**Paracoccidioides brasiliensis PADG_00128 Tubulin alpha chain**

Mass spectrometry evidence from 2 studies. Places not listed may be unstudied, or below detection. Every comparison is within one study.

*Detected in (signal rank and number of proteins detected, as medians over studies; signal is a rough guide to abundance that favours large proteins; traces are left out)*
• yeast cells: #75 of 1200 (1 study)
• cultured cells: #160 of 1800 (1 study)

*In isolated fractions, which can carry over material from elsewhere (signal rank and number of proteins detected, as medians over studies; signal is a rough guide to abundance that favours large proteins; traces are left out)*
• cultured cells, extracellular vesicles: #44 of 660 (1 study)